Streptomyces coelicolor fabH1 – Beta-ketoacyl-[acyl-carrier-protein] synthase III 1

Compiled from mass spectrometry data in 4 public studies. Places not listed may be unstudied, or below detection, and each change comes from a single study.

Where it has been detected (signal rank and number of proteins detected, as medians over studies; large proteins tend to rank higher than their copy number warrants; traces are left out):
- cultured cells | rank 300 of 1700 (3 studies, 140 to 300)

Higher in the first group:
- strain 8H1B vs wild type [Streptomyces coelicolor colonies grown on SFM agar]: 2-fold (n=3)
- strain 9H1A vs wild type [Streptomyces coelicolor colonies grown on SFM agar]: 1.6-fold (n=3)
- strain 9H1B vs wild type [Streptomyces coelicolor colonies grown on SFM agar]: 2.2-fold (n=3)